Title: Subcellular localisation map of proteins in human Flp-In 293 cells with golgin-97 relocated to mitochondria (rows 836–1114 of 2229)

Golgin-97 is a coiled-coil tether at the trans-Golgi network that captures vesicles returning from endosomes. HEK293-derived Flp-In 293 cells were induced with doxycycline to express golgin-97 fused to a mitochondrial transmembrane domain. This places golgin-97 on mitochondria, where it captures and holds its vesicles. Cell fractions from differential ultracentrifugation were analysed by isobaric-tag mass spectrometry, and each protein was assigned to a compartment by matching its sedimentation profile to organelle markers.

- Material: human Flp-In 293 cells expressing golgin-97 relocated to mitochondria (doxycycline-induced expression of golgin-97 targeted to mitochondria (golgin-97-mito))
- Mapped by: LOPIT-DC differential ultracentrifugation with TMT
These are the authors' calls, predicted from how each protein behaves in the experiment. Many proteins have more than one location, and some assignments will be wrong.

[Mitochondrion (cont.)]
gene	protein_id	description	note
CEP128	Q6ZU80	Centrosomal protein of 128 kDa	UniProt's location: cytoplasm and cytoskeleton
CHCHD1	Q96BP2	Small ribosomal subunit protein mS37	
CHCHD2	Q9Y6H1	Coiled-coil-helix-coiled-coil-helix domain-containing protein 2	
CHCHD3	Q9NX63	MICOS complex subunit MIC19	
CHCHD4	Q8N4Q1	Mitochondrial intermembrane space import and assembly protein 40	
CHCHD5	Q9BSY4	Coiled-coil-helix-coiled-coil-helix domain-containing protein 5	
CHCHD6	Q9BRQ6	MICOS complex subunit MIC25	
CISD1	Q9NZ45	CDGSH iron-sulfur domain-containing protein 1	
CKMT1A	P12532	Creatine kinase U-type, mitochondrial	
CLPB	Q9H078	Mitochondrial disaggregase	
CLPP	Q16740	ATP-dependent Clp protease proteolytic subunit, mitochondrial	
CLPX	O76031	ATP-dependent clpX-like chaperone, mitochondrial	
CLYBL	Q8N0X4	Citramalyl-CoA lyase, mitochondrial	
CMC1	Q7Z7K0	COX assembly mitochondrial protein homolog	
CMC2	Q9NRP2	COX assembly mitochondrial protein 2 homolog	
CMC4	P56277	Cx9C motif-containing protein 4	
COA1	Q9GZY4	Cytochrome c oxidase assembly factor 1 homolog	
COA3	Q9Y2R0	Cytochrome c oxidase assembly factor 3 homolog, mitochondrial	
COA4	Q9NYJ1	Cytochrome c oxidase assembly factor 4 homolog, mitochondrial	
COA5	Q86WW8	Cytochrome c oxidase assembly factor 5	
COA6	Q5JTJ3	Cytochrome c oxidase assembly factor 6 homolog	
COA7	Q96BR5	Cytochrome c oxidase assembly factor 7	
COMTD1	Q86VU5	Catechol O-methyltransferase domain-containing protein 1	UniProt's location: membrane
COQ3	Q9NZJ6	Ubiquinone biosynthesis O-methyltransferase, mitochondrial	
COQ5	Q5HYK3	2-methoxy-6-polyprenyl-1,4-benzoquinol methylase, mitochondrial	
COQ6	Q9Y2Z9	Ubiquinone biosynthesis monooxygenase COQ6, mitochondrial	
COQ7	Q99807	NADPH-dependent 3-demethoxyubiquinone 3-hydroxylase, mitochondrial	
COQ8A	Q8NI60	Atypical kinase COQ8A, mitochondrial	
COQ8B	Q96D53	Atypical kinase COQ8B, mitochondrial	
COQ9	O75208	Ubiquinone biosynthesis protein COQ9, mitochondrial	
COX11	Q9Y6N1	Cytochrome c oxidase assembly protein COX11, mitochondrial	
COX15	Q7KZN9	Heme A synthase COX15	
COX17	Q14061	Cytochrome c oxidase copper chaperone	
COX19	Q49B96	Cytochrome c oxidase assembly protein COX19	
COX4I1	P13073	Cytochrome c oxidase subunit 4 isoform 1, mitochondrial	
COX5A	P20674	Cytochrome c oxidase subunit 5A, mitochondrial	
COX5B	P10606	Cytochrome c oxidase subunit 5B, mitochondrial	
COX6B1	P14854	Cytochrome c oxidase subunit 6B1	
COX6C	P09669	Cytochrome c oxidase subunit 6C	
COX7A2	P14406	Cytochrome c oxidase subunit 7A2, mitochondrial	
COX7A2L	O14548	Cytochrome c oxidase subunit 7A2-like, mitochondrial	
COX7C	P15954	Cytochrome c oxidase subunit 7C, mitochondrial	
CPOX	P36551	Oxygen-dependent coproporphyrinogen-III oxidase, mitochondrial	
CPT2	P23786	Carnitine O-palmitoyltransferase 2, mitochondrial	
CRAT	P43155	Carnitine O-acetyltransferase	
CRYZ	Q08257	Quinone oxidoreductase	UniProt's location: cytoplasm
CS	O75390	Citrate synthase, mitochondrial	
CYB5R1	Q9UHQ9	NADH-cytochrome b5 reductase 1	UniProt's location: membrane
CYC1	P08574	Cytochrome c1, heme protein, mitochondrial	
CYCS	P99999	Cytochrome c	
DAP3	P51398	Small ribosomal subunit protein mS29	
DARS2	Q6PI48	Aspartate--tRNA ligase, mitochondrial	
DBT	P11182	Lipoamide acyltransferase component of branched-chain alpha-keto acid dehydrogenase complex, mitochondrial	
DCXR	Q7Z4W1	L-xylulose reductase	UniProt's location: membrane
DDX28	Q9NUL7	Probable ATP-dependent RNA helicase DDX28	
DHODH	Q02127	Dihydroorotate dehydrogenase (quinone), mitochondrial	
DHTKD1	Q96HY7	2-oxoadipate dehydrogenase complex component E1	
DIABLO	Q9NR28	Diablo IAP-binding mitochondrial protein	
DLAT	P10515	Dihydrolipoyllysine-residue acetyltransferase component of pyruvate dehydrogenase complex, mitochondrial	
DLD	P09622	Dihydrolipoyl dehydrogenase, mitochondrial	
DLST	P36957	Dihydrolipoyllysine-residue succinyltransferase component of 2-oxoglutarate dehydrogenase complex, mitochondrial	
DNAJA3	Q96EY1	DnaJ homolog subfamily A member 3, mitochondrial	
DNAJC11	Q9NVH1	DnaJ homolog subfamily C member 11	
DNAJC19	Q96DA6	Mitochondrial import inner membrane translocase subunit TIM14	
EARS2	Q5JPH6	Nondiscriminating glutamyl-tRNA synthetase EARS2, mitochondrial	
ECH1	Q13011	Delta(3,5)-Delta(2,4)-dienoyl-CoA isomerase, mitochondrial	
ECHS1	P30084	Enoyl-CoA hydratase, mitochondrial	
ECI1	P42126	Enoyl-CoA delta isomerase 1, mitochondrial	
ECSIT	Q9BQ95	Evolutionarily conserved signaling intermediate in Toll pathway, mitochondrial	
ENDOG	Q14249	Endonuclease G, mitochondrial	
ERAL1	O75616	GTPase Era, mitochondrial	
ETFA	P13804	Electron transfer flavoprotein subunit alpha, mitochondrial	
ETFB	P38117	Electron transfer flavoprotein subunit beta	
ETFDH	Q16134	Electron transfer flavoprotein-ubiquinone oxidoreductase, mitochondrial	
ETHE1	O95571	Persulfide dioxygenase ETHE1, mitochondrial	
EXD2	Q9NVH0	Exonuclease 3'-5' domain-containing protein 2	
EXOG	Q9Y2C4	Nuclease EXOG, mitochondrial	
FAHD1	Q6P587	Oxaloacetate tautomerase FAHD1, mitochondrial	
FAHD2A	Q96GK7	Oxaloacetate tautomerase FAHD2A, mitochondrial	
FAM136A	Q96C01	Protein FAM136A	
FAM162A	Q96A26	Protein FAM162A	
FAM210A	Q96ND0	Protein FAM210A	
FAM210B	Q96KR6	Protein FAM210B, mitochondrial	
FARS2	O95363	Phenylalanine--tRNA ligase, mitochondrial	
FASTKD2	Q9NYY8	FAST kinase domain-containing protein 2, mitochondrial	
FASTKD3	Q14CZ7	FAST kinase domain-containing protein 3, mitochondrial	
FASTKD5	Q7L8L6	FAST kinase domain-containing protein 5, mitochondrial	
FDX1	P10109	Adrenodoxin, mitochondrial	
FDXR	P22570	NADPH:adrenodoxin oxidoreductase, mitochondrial	
FECH	P22830	Ferrochelatase, mitochondrial	
FEM1B	Q9UK73	Protein fem-1 homolog B	UniProt's location: cytoplasm and nucleus
FH	P07954	Fumarate hydratase, mitochondrial	
FLAD1	Q8NFF5	FAD synthase	
FMC1	Q96HJ9	Protein FMC1 homolog	
FOXRED1	Q96CU9	FAD-dependent oxidoreductase domain-containing protein 1	
FUNDC1	Q8IVP5	FUN14 domain-containing protein 1	
FUNDC2	Q9BWH2	FUN14 domain-containing protein 2	
FXN	Q16595	Frataxin, mitochondrial	
GADD45GIP1	Q8TAE8	Large ribosomal subunit protein mL64	
GATB	O75879	Glutamyl-tRNA(Gln) amidotransferase subunit B, mitochondrial	
GATC	O43716	Glutamyl-tRNA(Gln) amidotransferase subunit C, mitochondrial	
GCAT	O75600	2-amino-3-ketobutyrate coenzyme A ligase, mitochondrial	
GCDH	Q92947	Glutaryl-CoA dehydrogenase, mitochondrial	
GCSH	P23434	Glycine cleavage system H protein, mitochondrial	
GDAP1	Q8TB36	Ganglioside-induced differentiation-associated protein 1	
GFER	P55789	FAD-linked sulfhydryl oxidase ALR	
GFM1	Q96RP9	Elongation factor G, mitochondrial	
GFM2	Q969S9	Ribosome-releasing factor 2, mitochondrial	
GHITM	Q9H3K2	Growth hormone-inducible transmembrane protein	
GK	P32189	Glycerol kinase	
GLDC	P23378	Glycine dehydrogenase (decarboxylating), mitochondrial	
GLRX5	Q86SX6	Glutaredoxin-related protein 5, mitochondrial	
GLS	O94925	Glutaminase kidney isoform, mitochondrial	
GLUD1	P00367	Glutamate dehydrogenase 1, mitochondrial	
GOLGA1	Q92805	Golgin subfamily A member 1	UniProt's location: Golgi and cytoplasmic vesicle
GOT2	P00505	Aspartate aminotransferase, mitochondrial	
GPAM	Q9HCL2	Glycerol-3-phosphate acyltransferase 1, mitochondrial	
GPD2	P43304	Glycerol-3-phosphate dehydrogenase, mitochondrial	
GPT2	Q8TD30	Alanine aminotransferase 2	
GPX1	P07203	Glutathione peroxidase 1	
GRPEL2	Q8TAA5	GrpE protein homolog 2, mitochondrial	
GRSF1	Q12849	G-rich sequence factor 1	
GTPBP10	A4D1E9	GTP-binding protein 10	UniProt's location: nucleus and nucleolus
GTPBP3	Q969Y2	5-taurinomethyluridine-[tRNA] synthase subunit GTPB3, mitochondrial	
GTPBP6	O43824	Putative GTP-binding protein 6	
GUF1	Q8N442	Translation factor GUF1, mitochondrial	
GUK1	Q16774	Guanylate kinase	
HADH	Q16836	Hydroxyacyl-coenzyme A dehydrogenase, mitochondrial	
HADHA	P40939	Trifunctional enzyme subunit alpha, mitochondrial	
HADHB	P55084	Trifunctional enzyme subunit beta, mitochondrial	
HARS2	P49590	Histidine--tRNA ligase, mitochondrial	
HAX1	O00165	HCLS1-associated protein X-1	
HCCS	P53701	Holocytochrome c-type synthase	
HDHD5	Q9BXW7	Haloacid dehalogenase-like hydrolase domain-containing 5	
HEBP1	Q9NRV9	Heme-binding protein 1	UniProt's location: cytoplasm
HIBADH	P31937	3-hydroxyisobutyrate dehydrogenase, mitochondrial	
HIBCH	Q6NVY1	3-hydroxyisobutyryl-CoA hydrolase, mitochondrial	
HIGD2A	Q9BW72	HIG1 domain family member 2A, mitochondrial	
HINT2	Q9BX68	Adenosine 5'-monophosphoramidase HINT2	
HMGCL	P35914	Hydroxymethylglutaryl-CoA lyase, mitochondrial	
HSCB	Q8IWL3	Iron-sulfur cluster co-chaperone protein HscB	
HSD17B8	Q92506	(3R)-3-hydroxyacyl-CoA dehydrogenase	
HSDL1	Q3SXM5	Inactive hydroxysteroid dehydrogenase-like protein 1	
HSDL2	Q6YN16	Hydroxysteroid dehydrogenase-like protein 2	
HSPE1	P61604	10 kDa heat shock protein, mitochondrial	
HTRA2	O43464	Serine protease HTRA2, mitochondrial	
IARS2	Q9NSE4	Isoleucine--tRNA ligase, mitochondrial	
IBA57	Q5T440	Iron-sulfur cluster assembly factor IBA57, mitochondrial	
IDH2	P48735	Isocitrate dehydrogenase [NADP], mitochondrial	
IDH3A	P50213	Isocitrate dehydrogenase [NAD] subunit alpha, mitochondrial	
IDH3B	O43837	Isocitrate dehydrogenase [NAD] subunit beta, mitochondrial	
IDH3G	P51553	Isocitrate dehydrogenase [NAD] subunit gamma, mitochondrial	
ISCA1	Q9BUE6	Iron-sulfur cluster assembly 1 homolog, mitochondrial	
ISCA2	Q86U28	Iron-sulfur cluster assembly 2 homolog, mitochondrial	
ISCU	Q9H1K1	Iron-sulfur cluster assembly enzyme ISCU	
ISOC2	Q96AB3	Isochorismatase domain-containing protein 2	UniProt's location: cytoplasm and nucleus
IVD	P26440	Isovaleryl-CoA dehydrogenase, mitochondrial	
KGD4	P82909	Alpha-ketoglutarate dehydrogenase component 4	
KIAA1191	Q96A73	Putative monooxygenase p33MONOX	UniProt's location: cytoplasm
KYAT3	Q6YP21	Kynurenine--oxoglutarate transaminase 3	
L2HGDH	Q9H9P8	L-2-hydroxyglutarate dehydrogenase, mitochondrial	
LACTB	P83111	Serine beta-lactamase-like protein LACTB, mitochondrial	
LAP3	P28838	Cytosol aminopeptidase	UniProt's location: cytoplasm
LARS2	Q15031	Leucine--tRNA ligase, mitochondrial	
LETM1	O95202	Mitochondrial proton/calcium exchanger protein	
LETMD1	Q6P1Q0	LETM1 domain-containing protein 1	
LYPLAL1	Q5VWZ2	Lysophospholipase-like protein 1	UniProt's location: cytoplasm and cytosol
LYRM2	Q9NU23	LYR motif-containing protein 2	
LYRM4	Q9HD34	LYR motif-containing protein 4	
LYRM7	Q5U5X0	Complex III assembly factor LYRM7	
MACROD1	Q9BQ69	ADP-ribose glycohydrolase MACROD1	UniProt's location: nucleus
MAIP1	Q8WWC4	m-AAA protease-interacting protein 1, mitochondrial	
MALSU1	Q96EH3	Mitochondrial assembly of ribosomal large subunit protein 1	
MAOA	P21397	Amine oxidase [flavin-containing] A	
MARS2	Q96GW9	Methionine--tRNA ligase, mitochondrial	
MAVS	Q7Z434	Mitochondrial antiviral-signaling protein	
MCAT	Q8IVS2	Malonyl-CoA-acyl carrier protein transacylase, mitochondrial	
MCU	Q8NE86	Calcium uniporter protein, mitochondrial	
MDH2	P40926	Malate dehydrogenase, mitochondrial	
ME2	P23368	NAD-dependent malic enzyme, mitochondrial	
MECR	Q9BV79	Enoyl-[acyl-carrier-protein] reductase, mitochondrial	
METTL15	A6NJ78	12S rRNA N(4)-cytidine methyltransferase METTL15	
METTL17	Q9H7H0	Ribosome assembly protein METTL17, mitochondrial	
METTL8	Q9H825	tRNA N(3)-cytidine methyltransferase METTL8, mitochondrial	
MFF	Q9GZY8	Mitochondrial fission factor	
MFN1	Q8IWA4	Mitofusin-1	
MFN2	O95140	Mitofusin-2	
MGARP	Q8TDB4	Protein MGARP	
MGME1	Q9BQP7	Mitochondrial genome maintenance exonuclease 1	
MGST3	O14880	Glutathione S-transferase 3, mitochondrial	
MICOS13	Q5XKP0	MICOS complex subunit MIC13	
MICU1	Q9BPX6	Calcium uptake protein 1, mitochondrial	
MICU2	Q8IYU8	Calcium uptake protein 2, mitochondrial	
MIGA1	Q8NAN2	Mitoguardin 1	
MIPEP	Q99797	Mitochondrial intermediate peptidase	
MIX23	Q4VC31	Protein MIX23	
MLYCD	O95822	Malonyl-CoA decarboxylase, mitochondrial	
MMAB	Q96EY8	Corrinoid adenosyltransferase MMAB	
MMUT	P22033	Methylmalonyl-CoA mutase, mitochondrial	
MOCS1	Q9NZB8	Molybdenum cofactor biosynthesis protein 1	
MPC2	O95563	Mitochondrial pyruvate carrier 2	
MPST	P25325	3-mercaptopyruvate sulfurtransferase	
MRM2	Q9UI43	rRNA methyltransferase 2, mitochondrial	
MRM3	Q9HC36	rRNA methyltransferase 3, mitochondrial	
MRPL1	Q9BYD6	Large ribosomal subunit protein uL1m	
MRPL10	Q7Z7H8	Large ribosomal subunit protein uL10m	
MRPL11	Q9Y3B7	Large ribosomal subunit protein uL11m	
MRPL13	Q9BYD1	Large ribosomal subunit protein uL13m	
MRPL14	Q6P1L8	Large ribosomal subunit protein uL14m	
MRPL15	Q9P015	Large ribosomal subunit protein uL15m	
MRPL16	Q9NX20	Large ribosomal subunit protein uL16m	
MRPL17	Q9NRX2	Large ribosomal subunit protein bL17m	
MRPL18	Q9H0U6	Large ribosomal subunit protein uL18m	
MRPL19	P49406	Large ribosomal subunit protein bL19m	
MRPL2	Q5T653	Large ribosomal subunit protein uL2m	
MRPL20	Q9BYC9	Large ribosomal subunit protein bL20m	
MRPL21	Q7Z2W9	Large ribosomal subunit protein bL21m	
MRPL22	Q9NWU5	Large ribosomal subunit protein uL22m	
MRPL23	Q16540	Large ribosomal subunit protein uL23m	
MRPL24	Q96A35	Large ribosomal subunit protein uL24m	
MRPL27	Q9P0M9	Large ribosomal subunit protein bL27m	
MRPL28	Q13084	Large ribosomal subunit protein bL28m	
MRPL3	P09001	Large ribosomal subunit protein uL3m	
MRPL30	Q8TCC3	Large ribosomal subunit protein uL30m	
MRPL32	Q9BYC8	Large ribosomal subunit protein bL32m	
MRPL34	Q9BQ48	Large ribosomal subunit protein bL34m	
MRPL37	Q9BZE1	Large ribosomal subunit protein mL37	
MRPL38	Q96DV4	Large ribosomal subunit protein mL38	
MRPL39	Q9NYK5	Large ribosomal subunit protein mL39	
MRPL4	Q9BYD3	Large ribosomal subunit protein uL4m	
MRPL40	Q9NQ50	Large ribosomal subunit protein mL40	
MRPL41	Q8IXM3	Large ribosomal subunit protein mL41	
MRPL42	Q9Y6G3	Large ribosomal subunit protein mL42	
MRPL43	Q8N983	Large ribosomal subunit protein mL43	
MRPL44	Q9H9J2	Large ribosomal subunit protein mL44	
MRPL45	Q9BRJ2	Large ribosomal subunit protein mL45	
MRPL46	Q9H2W6	Large ribosomal subunit protein mL46	
MRPL47	Q9HD33	Large ribosomal subunit protein uL29m	
MRPL48	Q96GC5	Large ribosomal subunit protein mL48	
MRPL49	Q13405	Large ribosomal subunit protein mL49	
MRPL50	Q8N5N7	Large ribosomal subunit protein mL50	
MRPL53	Q96EL3	Large ribosomal subunit protein mL53	
MRPL55	Q7Z7F7	Large ribosomal subunit protein mL55	
MRPL57	Q9BQC6	Large ribosomal subunit protein mL63	
MRPL58	Q14197	Large ribosomal subunit protein mL62	
MRPL9	Q9BYD2	Large ribosomal subunit protein bL9m	
MRPS10	P82664	Small ribosomal subunit protein uS10m	
MRPS11	P82912	Small ribosomal subunit protein uS11m	
MRPS12	O15235	Small ribosomal subunit protein uS12m	
MRPS14	O60783	Small ribosomal subunit protein uS14m	
MRPS15	P82914	Small ribosomal subunit protein uS15m	
MRPS16	Q9Y3D3	Small ribosomal subunit protein bS16m	
MRPS17	Q9Y2R5	Small ribosomal subunit protein uS17m	
MRPS18A	Q9NVS2	Large ribosomal subunit protein mL66	
MRPS18B	Q9Y676	Small ribosomal subunit protein mS40	
MRPS18C	Q9Y3D5	Small ribosomal subunit protein bS18m	
MRPS2	Q9Y399	Small ribosomal subunit protein uS2m	
MRPS21	P82921	Small ribosomal subunit protein bS21m	
MRPS22	P82650	Small ribosomal subunit protein mS22	
MRPS23	Q9Y3D9	Small ribosomal subunit protein mS23	
MRPS24	Q96EL2	Small ribosomal subunit protein uS3m	
MRPS25	P82663	Small ribosomal subunit protein mS25	
MRPS26	Q9BYN8	Small ribosomal subunit protein mS26	
MRPS27	Q92552	Small ribosomal subunit protein mS27	
MRPS28	Q9Y2Q9	Small ribosomal subunit protein bS1m	
MRPS30	Q9NP92	Large ribosomal subunit protein mL65	
MRPS31	Q92665	Small ribosomal subunit protein mS31	
MRPS33	Q9Y291	Small ribosomal subunit protein mS33	
MRPS34	P82930	Small ribosomal subunit protein mS34	
MRPS35	P82673	Small ribosomal subunit protein mS35	
MRPS5	P82675	Small ribosomal subunit protein uS5m	
MRPS6	P82932	Small ribosomal subunit protein bS6m	
MRPS7	Q9Y2R9	Small ribosomal subunit protein uS7m	
MRPS9	P82933	Small ribosomal subunit protein uS9m	
MRRF	Q96E11	Ribosome-recycling factor, mitochondrial	
MRS2	Q9HD23	Magnesium transporter MRS2 homolog, mitochondrial	
MT-ATP6	P00846	ATP synthase F(0) complex subunit a	
MT-ATP8	P03928	ATP synthase F(0) complex subunit 8	
MT-CO2	P00403	Cytochrome c oxidase subunit 2	